## Metabolites identified in duodenal luminal content and mucus of male mice

Luminal content and mucus were collected from the duodenum of adult male mice fitted with a brain cannula. The mice received either saline or the satiety hormone leptin directly into the brain ventricles and were sampled four hours later, with both groups combined here. Polar metabolites were extracted with organic solvents and analysed by hydrophilic-interaction liquid chromatography coupled to tandem mass spectrometry. The study asks whether hypothalamic signalling can rapidly alter the gut environment and its microbiota.

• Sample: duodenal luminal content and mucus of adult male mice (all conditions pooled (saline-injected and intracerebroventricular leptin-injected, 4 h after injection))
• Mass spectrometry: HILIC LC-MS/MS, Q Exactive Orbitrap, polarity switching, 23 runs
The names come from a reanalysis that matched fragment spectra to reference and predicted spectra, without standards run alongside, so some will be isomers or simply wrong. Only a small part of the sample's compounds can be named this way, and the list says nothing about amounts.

metabolite	runs_identified_in
1-Methylnicotinamide	23/23
2,5-Bis(acetylamino)pentanoic acid	23/23
4-Guanidinobutanoic acid	23/23
5'-Methylthioadenosine	23/23
Adenosine	23/23
Arginine	23/23
Aspartic acid	23/23
CAR 2:0	23/23
Citrulline	23/23
Cytosine	23/23
Glycerophosphocholine	23/23
Histidine	23/23
N-Acetylputrescine	23/23
N6,N6,N6-Trimethyllysine	23/23
Nicotinamide riboside	23/23
Pantothenic acid	23/23
SDMA	23/23
Thiamine	23/23
Tryptophan	23/23
Tyrosine	23/23
Proline	21/23
Riboflavin	21/23
Valylphenylalanine	21/23
Cholic acid	20/23
Glutamic acid	20/23
CDP-choline	19/23
Guanosine	19/23
N6,N6-Dimethyladenosine	18/23
Putrescine	18/23
Ergothioneine	16/23
N8-Acetylspermidine	16/23
N-Acetylphenylalanine	15/23
Acetylcitrulline	14/23
N1-Acetylspermidine	14/23
Histamine	13/23
Glycocholic acid	10/23
Glycyl-Valine	8/23
Xanthurenic acid	8/23
Adenine	7/23
AMP	7/23
Glutamine	7/23
N-Acetylglutamic acid	7/23
N-Formylkynurenine	7/23
Taurocholic acid	7/23
4-Hydroxyhippuric acid	5/23
Cysteine	5/23
Phe-Phe	5/23
Phenethylamine	5/23
Sinapine	5/23
1-Methylinosine	4/23
Equol	4/23
N-Acetylhistidine	4/23
N,N'-Diacetylputrescine	3/23
Trp-Gly	3/23
Tryptamine	3/23
Feruloylputrescine	2/23
N-Acetylhistamine	2/23
Pyridoxine	2/23
Spermidine	2/23

The list mixes compounds of host, dietary and microbial origin, as expected for the upper small-intestinal lumen. Cholic, glycocholic and taurocholic acids reflect bile entering the duodenum. Putrescine, spermidine and several acetylated polyamines appear alongside plant-derived or microbially transformed compounds such as equol, sinapine and feruloylputrescine, which most likely come from the chow.